**Mus musculus Letm2 LETM1 domain-containing protein LETM2, mitochondrial**

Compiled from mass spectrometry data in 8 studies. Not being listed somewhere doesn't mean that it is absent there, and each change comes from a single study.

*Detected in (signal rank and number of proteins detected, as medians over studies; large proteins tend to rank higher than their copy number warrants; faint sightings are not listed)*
• sperm	no. 1400 of 3800 (2 studies)
• testis	no. 3300 of 8400 (1 study)
• round spermatids	no. 3300 of 6100 (2 studies, 3100 to 3500)
• retina	no. 4800 of 7300 (3 studies, 2700 to 5400)

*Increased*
• zygotene vs leptotene spermatocytes — sorted male germ cells from mouse testis — 6.5-fold (n=3)

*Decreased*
• round spermatids vs late diplotene spermatocytes — sorted male germ cells from mouse testis — 1.5-fold (n=3)